COL7A1 Uncharacterized protein, Sus scrofa

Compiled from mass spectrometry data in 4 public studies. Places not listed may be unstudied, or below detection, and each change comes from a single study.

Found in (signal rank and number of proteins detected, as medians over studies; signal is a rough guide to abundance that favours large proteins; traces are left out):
  endometrium | no. 280 of 5100 (1 study)
  breast | no. 630 of 2200 (1 study)
  vocal fold | no. 550 of 1600 (1 study)
  artery | no. 1500 of 2100 (1 study)

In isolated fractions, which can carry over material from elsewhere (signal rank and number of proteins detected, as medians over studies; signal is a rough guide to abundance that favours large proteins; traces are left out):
  breast, decellularized extracellular matrix | no. 33 of 1300 (1 study)
  small intestine, extracellular matrix | no. 160 of 700 (1 study)